# Mcmbp – Mini-chromosome maintenance complex-binding protein, Mus musculus

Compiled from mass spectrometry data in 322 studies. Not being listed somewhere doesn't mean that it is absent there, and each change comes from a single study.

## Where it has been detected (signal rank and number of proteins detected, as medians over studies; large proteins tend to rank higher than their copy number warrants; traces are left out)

* spermatocytes — no. 830 of 7000 (1 study)
* B16-F10 cells — no. 910 of 7400 (1 study)
* bone marrow-derived dendritic cells (Mus musculus with Murine coronavirus) — no. 560 of 2600 (1 study)
* retinal progenitor cells — no. 790 of 4700 (1 study)
* spinal cord macrophages — no. 1100 of 8400 (1 study)
* embryo head — no. 1000 of 7400 (1 study)
* somites — no. 1100 of 7500 (1 study)
* spermatogonia — no. 960 of 5900 (2 studies, 730 to 1200)
* anterior presomitic mesoderm — no. 1100 of 7500 (1 study)
* blood progenitor cells — no. 1200 of 8300 (1 study)
* CGR8 cells — no. 1100 of 6000 (1 study)
* posterior presomitic mesoderm — no. 1200 of 7400 (1 study)
* head — no. 1100 of 5800 (1 study)
* AML cells — no. 1100 of 5600 (1 study)
* activated splenocytes — no. 1100 of 5000 (1 study)
* activated CD4+ T cells — no. 1000 of 4600 (2 studies, 620 to 1400)
* cytotoxic T cells — no. 1300 of 6600 (5 studies, 1100 to 1400)
* T-cell blasts — no. 1000 of 4100 (1 study)
* neuroblastoma tumor — no. 1400 of 8200 (2 studies, 1400 to 1500)
* spinal cord neural stem cells — no. 1200 of 5400 (1 study)
* Th2 cells — no. 1400 of 7200 (2 studies, 1300 to 1500)
* muscle stem cells — no. 1300 of 5900 (2 studies, 730 to 1800)
* J774A.1 cells — no. 1300 of 5900 (1 study)
* activated B cells — no. 1600 of 7800 (2 studies, 1200 to 1900)
* gastruloids — no. 1300 of 5000 (1 study)
* Ba/F3 cells — no. 1300 of 4900 (3 studies, 940 to 1300)
* blastocyst — no. 1200 of 4300 (4 studies, 310 to 1700)
* T cells — no. 1400 of 6100 (3 studies, 540 to 2400)
* leukemia stem cells — no. 1400 of 6100 (2 studies, 1100 to 1800)
* neocortex — no. 1300 of 5100 (1 study)
* bone marrow inflammatory monocytes — no. 1500 of 6700 (1 study)
* N9 microglia — no. 1500 of 6300 (1 study)
* Hoxb8 progenitor cells — no. 1300 of 4800 (1 study)
* MutuDC cells — no. 1500 of 6400 (1 study)
* E0771 cells — no. 1500 of 6000 (1 study)
* immortalized macrophages — no. 1100 of 3400 (2 studies)
* thymus — no. 1800 of 7800 (3 studies, 770 to 2000)
* primary neurons — no. 2000 of 9200 (1 study)
* embryonic stem cells — no. 1500 of 5000 (24 studies, middle half 1100 to 1800)
* induced regulatory T cells — no. 1300 of 3800 (1 study)
* CD4+ T cells — no. 1800 of 7100 (7 studies, 1300 to 1900)
* granulosa cells — no. 1200 of 3200 (1 study)
* NSC-34 cells — no. 1700 of 6300 (1 study)
* CD8+ T cells — no. 1800 of 6500 (14 studies, middle half 1600 to 2100)
* late 2-cell embryo — no. 1600 of 5200 (2 studies, 1500 to 1800)
* neural progenitor cells — no. 1500 of 4600 (2 studies, 1400 to 1700)
* neural stem cells — no. 1400 of 4000 (3 studies, 1100 to 2300)
* skin fibroblasts — no. 1700 of 5400 (1 study)
* late 1-cell embryo — no. 1700 of 5200 (2 studies, 1600 to 1700)
* Hoxb8-FL cells — no. 1200 of 2600 (1 study)
* preCFU-E bone marrow progenitors — no. 1500 of 4400 (1 study)
* MH22a cells — no. 1800 of 6300 (1 study)
* hematopoietic progenitor cells — no. 1900 of 6600 (1 study)
* spleen T cells — no. 1400 of 3300 (1 study)
* LLC cells — no. 1800 of 5500 (1 study)
* lymph node T cells — no. 2000 of 7000 (1 study)
* MII oocytes — no. 1800 of 5200 (2 studies, 1600 to 1900)
* KPK cells — no. 1500 of 3700 (1 study)
* lineage-negative bone marrow cells — no. 1500 of 4000 (1 study)
* bone marrow pro/pre-B cells — no. 1600 of 4200 (1 study)
* fibroblasts — no. 2000 of 6400 (2 studies, 1300 to 2600)
* naive CD8+ T cells — no. 1700 of 4700 (2 studies, 1300 to 2100)
* spinal cord stem cell cultures — no. 1700 of 4900 (1 study)
* Pfa1 embryonic fibroblasts — no. 1300 of 2800 (1 study)
* pericytes — no. 1800 of 5000 (1 study)
* embryo — no. 1900 of 5400 (2 studies, 1200 to 2600)
* B cells — no. 2000 of 6000 (3 studies, 1700 to 2300)
* ML-1 cells — no. 2200 of 7000 (1 study)
* bone marrow monocytes — no. 1700 of 4100 (1 study)
* lung adenocarcinoma cells — no. 2000 of 5500 (1 study)
* RAW264.7 cells (Mus musculus with Streptococcus suis) — no. 1400 of 2800 (1 study)
* kidney medullary cells — no. 1700 of 4200 (1 study)
* BMA3.1A7 cells — no. 2000 of 5500 (1 study)
* Paneth cells — no. 1900 of 4600 (1 study)
* bone marrow — no. 2400 of 7600 (2 studies, 2300 to 2500)
* Paneth cells (Mus musculus with Salmonella enterica) — no. 1900 of 4600 (1 study)
* small cell lung cancer cells — no. 2200 of 5700 (1 study)
* B16 cells — no. 2100 of 5600 (1 study)
* morula — no. 1900 of 4300 (2 studies, 1800 to 2000)
* embryonic fibroblasts — no. 2300 of 6400 (20 studies, middle half 1800 to 2700)
* AML12 cells — no. 1800 of 4100 (3 studies, 1700 to 2400)
* lung tumor — no. 2000 of 5000 (2 studies, 880 to 3200)
* pre-B cells — no. 1600 of 3000 (2 studies, 1200 to 2000)
* RAW264.7 cells — no. 2100 of 5300 (3 studies, 1600 to 2900)
* natural killer cells — no. 2000 of 4600 (2 studies, 1900 to 2100)
* cortical neurons (Mus musculus with West Nile virus) — no. 2100 of 4800 (1 study)
* activated T cells — no. 1400 of 2300 (1 study)
* pluripotent stem cells — no. 2500 of 7000 (1 study)
* NIH-3T3 cells — no. 2300 of 5700 (5 studies, 1800 to 3200)
* spleen B cells — no. 2400 of 5900 (2 studies, 2100 to 2600)
* Th17 cells — no. 2400 of 6000 (1 study)
* embryonic cerebral cortex — no. 2400 of 6200 (2 studies, 1500 to 3400)
* naive CD4+ T cells — no. 2000 of 3800 (3 studies, 1500 to 2100)
* bone marrow neutrophils — no. 2000 of 3800 (2 studies, 1500 to 2400)
* muscle satellite cells — no. 1700 of 2700 (1 study)
* preMegE bone marrow progenitors — no. 2100 of 4200 (1 study)
* oocytes and preimplantation embryos — no. 1700 of 2600 (1 study)
* bEnd.3 cells — no. 2400 of 5600 (1 study)
* testis — no. 2800 of 7200 (5 studies, 1300 to 4300)
* cortical neurons — no. 2600 of 6200 (4 studies, 2000 to 5100)
* CLU177 cells — no. 2200 of 4100 (1 study)
* KP-1 cells — no. 2000 of 3600 (1 study)
* immortalized bone marrow-derived macrophages — no. 2400 of 5100 (3 studies, 1800 to 2700)
* spleen — no. 2900 of 7500 (9 studies, middle half 2700 to 3300)
* microglia — no. 2800 of 7000 (5 studies, 1400 to 4500)
* midbrain — no. 2400 of 5100 (1 study)
* γδT17 cells — no. 2700 of 6100 (1 study)
* mIMCD-3 cells — no. 2500 of 5100 (2 studies, 2300 to 2600)
* Hepa 1-6 cells — no. 3000 of 7800 (1 study)
* BV-2 cells — no. 2700 of 6200 (3 studies, 1500 to 3100)
* MPC3 cells — no. 1800 of 2500 (1 study)
* MEF cells — no. 2500 of 5100 (1 study)
* cardiac outflow tract — no. 2800 of 6200 (1 study)
* colon epithelial cells — no. 2900 of 6800 (3 studies, 1500 to 3500)
* jejunum — no. 2900 of 6700 (2 studies, 2500 to 3300)
* reticulocytes — no. 1800 of 2700 (1 study)
* bone marrow-derived macrophages — no. 2800 of 6200 (7 studies, 1600 to 3700)
* Neuro-2a cells — no. 3100 of 7200 (2 studies, 2300 to 3800)
* GT1-7 cells — no. 2200 of 3700 (1 study)
* ovary — no. 3000 of 6900 (2 studies, 2900 to 3100)
* marginal zone B cells — no. 2500 of 4900 (1 study)
* splenic marginal zone B cells — no. 2500 of 4900 (1 study)
* round spermatids — no. 2900 of 6100 (2 studies, 2200 to 3500)
* peritoneal macrophages — no. 3000 of 6800 (1 study)
* LM3 cells — no. 2800 of 5800 (1 study)
* Hoxb8-derived macrophages — no. 2700 of 5100 (2 studies, 2400 to 3000)
* primary myoblasts — no. 2900 of 6000 (1 study)
* glomeruli — no. 3700 of 9700 (1 study)
* tenocytes — no. 3000 of 6200 (1 study)
* Pfa1 cells — no. 2400 of 4100 (1 study)
* C2C12 cells — no. 3100 of 6100 (2 studies, 2600 to 3500)
* cortical astrocytes — no. 3200 of 6500 (1 study)
* blood myeloid cells — no. 3100 of 6000 (1 study)
* colon (Mus musculus with Citrobacter rodentium) — no. 2800 of 4700 (1 study)
* pancreatic cancer organoids — no. 2900 of 5100 (1 study)
* preosteoclasts — no. 3100 of 5600 (1 study)
* NCU10K cells — no. 2500 of 3600 (1 study)
* lung fibroblasts — no. 3500 of 7100 (1 study)
* femur — no. 3300 of 6200 (1 study)
* liver endothelial cells — no. 2700 of 4100 (1 study)
* proximal colon — no. 3200 of 5900 (1 study)
* forearm bone — no. 3400 of 6400 (1 study)
* distal colon — no. 3300 of 6000 (1 study)
* ileum — no. 3400 of 6100 (1 study)
* liver sinusoidal endothelial cells — no. 3500 of 6500 (1 study)
* pancreatic islets — no. 4000 of 8500 (2 studies, 3700 to 4300)
* IMG microglial cells — no. 3800 of 7700 (2 studies)
* kidney — no. 3700 of 7100 (6 studies, 3000 to 5500)
* retina — no. 3600 of 6700 (2 studies, 3200 to 4000)
* pancreatic cancer cells — no. 3700 of 7100 (1 study)
* large intestine — no. 3800 of 7300 (1 study)
* peritoneal exudate cells — no. 3100 of 4700 (1 study)
* pelvis — no. 3600 of 6100 (1 study)
* stomach — no. 4000 of 7700 (3 studies, 3800 to 5200)
* pancreatic epithelial cells — no. 3400 of 5400 (1 study)
* podocytes — no. 4000 of 7400 (1 study)
* striatum — no. 3900 of 7000 (2 studies, 2300 to 5500)
* visceral adipose tissue — no. 4400 of 8700 (1 study)
* epididymal white adipose tissue — no. 3800 of 6700 (2 studies, 3600 to 4000)
* intestine — no. 3700 of 6200 (2 studies, 2900 to 4500)
* iKras PDAC cells — no. 3400 of 5100 (1 study)
* brown adipose tissue — no. 3800 of 6600 (2 studies, 2600 to 5000)
* mini-oocytes — no. 3700 of 6000 (1 study)
* lung — no. 4000 of 7000 (7 studies, 3000 to 5400)
* subcutaneous white adipose tissue — no. 4000 of 6900 (2 studies, 3700 to 4300)
* diaphragm — no. 3800 of 6100 (1 study)
* thoracic aorta — no. 4300 of 7900 (1 study)
* subcutaneous adipose tissue — no. 4600 of 8700 (1 study)
* liver — no. 4000 of 6500 (26 studies, middle half 3500 to 4300)
* heart — no. 4200 of 6800 (2 studies, 4100 to 4200)
* colon — no. 4800 of 8800 (3 studies, 4600 to 5100)
* intestinal epithelial cells — no. 4400 of 7300 (1 study)
* hepatoma cells — no. 4800 of 8600 (1 study)
* cerebellum — no. 4000 of 6000 (1 study)
* brain endothelial cells — no. 4400 of 7200 (1 study)
* cultured microglia — no. 4400 of 7000 (1 study)
* gonadal adipose tissue — no. 4200 of 6400 (1 study)
* splenic red pulp macrophages — no. 4300 of 6400 (1 study)
* colon epithelium (Mus musculus with Citrobacter rodentium) — no. 4300 of 6300 (1 study)
* skeletal muscle — no. 4700 of 7500 (2 studies, 4400 to 5000)
* hippocampus — no. 5000 of 8000 (2 studies)
* brain — no. 5500 of 9400 (3 studies, 4900 to 5900)
* hippocampal neurons — no. 5100 of 8000 (1 study)
* MIN6 cells — no. 5200 of 8300 (1 study)
* kidney glomerulus — no. 6000 of 8800 (1 study)

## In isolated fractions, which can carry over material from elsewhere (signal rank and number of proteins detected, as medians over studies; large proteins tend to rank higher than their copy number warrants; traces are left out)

* bone marrow, cytoplasm — no. 1100 of 7300 (1 study)
* embryonic stem cells, chromatin — no. 810 of 3400 (2 studies, 740 to 890)
* mesothelial cells, cytosol — no. 1100 of 4200 (1 study)
* early differentiated embryonic stem cells, chromatin — no. 1100 of 4200 (1 study)
* epiblast stem cells, chromatin — no. 1200 of 4000 (1 study)
* stem cells, chromatin — no. 1300 of 4600 (1 study)
* bone marrow, membranes — no. 2600 of 8900 (1 study)

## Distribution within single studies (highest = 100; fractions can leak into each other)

* thymus 100, spleen 38
* BV-2 cells 100, microglia 84, cultured microglia 36
* bone marrow 100, spleen 82, stomach 51, large intestine 51, down to brain 22
* fractions of neural stem cells: cytosol 100, whole 50, nucleus 7

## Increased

* primary B cells from mouse lymph nodes, activated in culture; LPS + IL-4 stimulation vs naive: 2-fold (n=3)
* primary B cells from mouse lymph nodes; activated vs naive: 1.7-fold (n=3)
* CD19+ B cells sorted from lymph nodes of adult C57BL/6 mice; LPS and IL-4 (24 h) vs naive: 1.9-fold (n=3)
* B cells purified from lymph nodes of adult C57BL/6 mice; anti-CD40 + IL-4 (40 h) vs naive: 1.7-fold (n=3)
* B cells purified from lymph nodes of adult C57BL/6 mice; anti-IgM (40 h) vs naive: 2-fold (n=3)
* B cells purified from lymph nodes of adult C57BL/6 mice; anti-IgM + anti-CD40 (40 h) vs naive: 2.3-fold (n=3)
* B cells purified from lymph nodes of adult C57BL/6 mice; anti-IgM + anti-CD40 + IL-4 (40 h) vs naive: 1.9-fold (n=3)
* B cells purified from lymph nodes of adult C57BL/6 mice; anti-IgM + IL-4 (40 h) vs naive: 1.6-fold (n=3)
* blastocysts from C57BL/6J female x PWK/PhJ male mice, cultured in vitro from 8-cell embryos vs full-grown oocytes of C57BL/6J female mice; blastocyst vs full-grown oocyte: quantified only in Blastocyst (n=2)
* CD8+ T cells from wild-type mice; CD3/CD28 stimulation for 48 h vs not stimulated, Foxk1 knockout: 1.9-fold (n=4)
* mouse embryonic stem cell-derived gastruloids; 48 h vs 0 h: 1.5-fold (n=3)
* liver of adult male CD2F1 mice; C26 tumour-bearing cachexia vs PBS control, both vehicle-treated: 1.8-fold (n=4)
* naive CD4+ T cells purified from spleens of mice; 24 h activation with anti-CD3/CD28 vs resting, young mice: 3.1-fold (n=3)
* mouse NIH-3T3 fibroblasts; valinomycin with oleic acid vs valinomycin alone: quantified only in Valinomycin + oleic acid (n=3)
* pancreas of mice; cerulein-induced acute pancreatitis vs sham: 1.7-fold (n=6)
* sorted male germ cells from mouse testis; round spermatids vs late diplotene spermatocytes: 9.1-fold (n=3)
* testes of adult mice; Mov10l1 conditional knockout vs littermate control: 1.5-fold (n=5)
* in vitro differentiated Th17 T cells from mouse; Stat3 S727 mutant vs wild type: 3.6-fold (n=4)

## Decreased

* primary B cells from mouse lymph nodes, activated in culture; rapamycin vs no rapamycin, both with anti-IgM + anti-CD40 + IL-4: 1.5-fold (n=3)
* mouse Ba/F3 cells expressing FLT3-ITD with the insertion in the juxtamembrane domain; quizartinib (24 h) vs untreated: 1.6-fold (n=4)
* single pre-implantation mouse embryos; mTOR inhibitor (5 days) vs normal E4.5: 1.6-fold (n=4)
* brain of C57BL/6J mice; 4 weeks vs 1 week of age: 1.8-fold (n=9)
* mouse embryonic fibroblasts and early iPSC colonies during reprogramming with Yamanaka factors; CYLD-deficient vs wild-type, day 3 of reprogramming: 2.2-fold (n=3)
* immortalized mouse embryonic fibroblasts; Clpp knockout plus Lonp1 knockdown vs control: 1.5-fold (n=3)
* mouse EPP2 pancreatic cancer cells with doxycycline-induced Cas9; 50 nM rapamycin (40 h) vs DMSO in Elp3 knockout cells: 1.5-fold (n=5)
* neutrophils differentiated from mouse Hoxb8 cells for 4 days vs mouse Hoxb8 cell-derived progenitors, before differentiation; day 4 neutrophils vs day 0 progenitors, control cells: 4.8-fold (n=3)
* inguinal white adipose tissue of adult male C57BL/6J mice; high-fat diet-induced obesity vs chow-fed control: 1.6-fold (n=5)
* intestinal epithelial cells isolated from the colon of mice; wild-type Citrobacter rodentium infection vs uninfected: 1.3-fold (n=2)
* mini-gut organoids grown from mouse Lgr5+ intestinal stem cells in Matrigel; differentiated enterocyte-like state (Wnt inhibition with IWP-2) vs crypt-like state (Wnt stimulation with CHIR99021): 1.8-fold (n=3)
* mini-gut organoids grown in Matrigel from mouse Lgr5+ intestinal stem cells; differentiated (Wnt inhibition, IWP-2) vs crypt-like (Wnt stimulation, CHIR99021): 1.8-fold (n=3)
* kidney of C57BL/6J mice; 4 weeks vs 1 week of age: 2-fold (n=10)
* cultured primary mouse mast cells; IL-4 vs untreated: 2.1-fold (n=4)
* cultured primary mouse mast cells; IgE and IL-4 vs untreated: 2.9-fold (n=4)
* mouse embryonic fibroblast (MEF) cells; osmotic stress (sucrose 450 mosm/L, 24 h) vs control medium, both mock transfected: 2.6-fold (n=5)
* mouse embryonic fibroblast (MEF) cells; osmotic stress (sucrose 450 mosm/L, 24 h) vs control medium, both Bpgm knockdown: 2-fold (n=5)
* neocortex lysate of CD-1 mice; E15.5 vs E14: 1.5-fold (n=3)
* sorted male germ cells from mouse testis; early pachytene vs zygotene spermatocytes: 2.2-fold (n=3)
* sorted male germ cells from mouse testis; early diplotene vs late pachytene spermatocytes: 4.3-fold (n=3)

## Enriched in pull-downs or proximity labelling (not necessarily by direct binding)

* acyl-biotin exchange pull-downs from immortalized mouse bone marrow-derived macrophages; hydroxylamine-treated vs no-hydroxylamine control, LPS-stimulated cells: 3-fold (n=3)

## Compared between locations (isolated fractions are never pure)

* extracellular vesicles from mouse 4T1 breast cancer cells; MoVes vs large EVs: 6.8-fold lower (n=3)
* Mus musculus; liver vs brain: 1.4-fold higher (n=2)
* mouse neural stem cells; nucleus vs whole cell input: 7.3-fold lower (n=4)
* mouse neural stem cells; nucleus vs cytosol: 15-fold lower (n=4)
* Mus musculus; preCFU-E vs preMegE, both wild type: 1.8-fold higher (n=3)
* Mus musculus T-cell blasts; TIS vs parental cell lysate: 10-fold lower (n=3)
* Mus musculus T-cell blasts; exosomes vs parental cell lysate: 9.7-fold lower (n=3)
* Mus musculus T-cell blasts; TIS vs parental cell lysate: 7.1-fold lower (n=3)
* Mus musculus T-cell blasts; exosomes vs parental cell lysate: 6.6-fold lower (n=3)
* Mus musculus; thymus vs spleen: 2.3-fold higher (n=3)

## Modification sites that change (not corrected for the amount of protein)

* S154 phosphorylation (Q8R3C0): mouse 3T3-L1 adipocytes differentiated in culture; dexamethasone vs untreated, both insulin-stimulated: 2.9-fold higher (n=4)
* S154 phosphorylation (Q8R3C0): mouse 3T3-L1 adipocytes differentiated in culture; dexamethasone vs untreated, both unstimulated: 2.9-fold higher (n=4)
* S154 phosphorylation (Q8R3C0): mouse NMuMG mammary epithelial cells stably expressing the indicated construct; Fgfr2 lacking exon 18 overexpression vs GFP: 1.7-fold lower (n=4)
* S167 phosphorylation (Q8R3C0): mouse 3T3-L1 adipocytes differentiated in culture; insulin (100 nM, 10 min) vs no insulin, in control cells: quantified only in control insulin (n=6)
* S167 phosphorylation (Q8R3C0): mouse 3T3-L1 adipocytes differentiated in culture; dexamethasone vs untreated, both insulin-stimulated: 4.4-fold higher (n=4)
* S298 phosphorylation (Q8R3C0): mouse 3T3-L1 adipocytes differentiated in culture; dexamethasone vs untreated, both insulin-stimulated: 13-fold higher (n=4)
* S298 phosphorylation (Q8R3C0): mouse 3T3-L1 adipocytes differentiated in culture; dexamethasone vs untreated, both unstimulated: 7.1-fold higher (n=4)
* S298 phosphorylation (Q8R3C0): mouse Ba/F3 pro-B cells expressing JAK2 V617F; Ybx1 shRNA knockdown vs non-targeting shRNA: 1.6-fold lower (n=4)
* S298 phosphorylation (Q8R3C0): mouse NMuMG mammary epithelial cells stably expressing the indicated construct; Fgfr2 lacking exon 18 overexpression vs GFP: 1.5-fold lower (n=4)
* T160 phosphorylation (Q8R3C0): mouse NIH3T3 cell clones stably expressing human Erk1; BVD-523 vs no inhibitor, Erk1 R84S, day 3: 3-fold lower (n=3)